== Tb927.4.1690 (Retinal Maintenance, putative), Trypanosoma brucei [Tb927.4.1690:mRNA-p1] ==

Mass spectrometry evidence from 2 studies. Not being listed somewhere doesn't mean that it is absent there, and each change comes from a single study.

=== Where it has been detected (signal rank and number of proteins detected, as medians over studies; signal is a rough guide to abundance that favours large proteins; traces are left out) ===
bloodstream form [#1700 of 3900 (1 study)]
cultured cells [#2100 of 3700 (1 study)]

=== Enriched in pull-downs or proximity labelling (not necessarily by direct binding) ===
CARP3-BirA* proximity labelling vs control [streptavidin pull-downs from Trypanosoma brucei bloodstream forms]: quantified only in CARP3-BirA* (n=3)